Bacitracin export ATP-binding protein BceA (bceA) in Bacillus subtilis

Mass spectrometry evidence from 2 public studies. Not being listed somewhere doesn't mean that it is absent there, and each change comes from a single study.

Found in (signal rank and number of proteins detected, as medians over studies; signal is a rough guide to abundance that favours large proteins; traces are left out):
- spores and germinating cells; rank 510 of 1500 (1 study)

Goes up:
- 20 h vs 8 h of biofilm growth — pellicle biofilm of Bacillus subtilis NCIB 3610 — 1.5-fold (n=3)
- 32 h vs 8 h of biofilm growth — pellicle biofilm of Bacillus subtilis NCIB 3610 — 1.7-fold (n=3)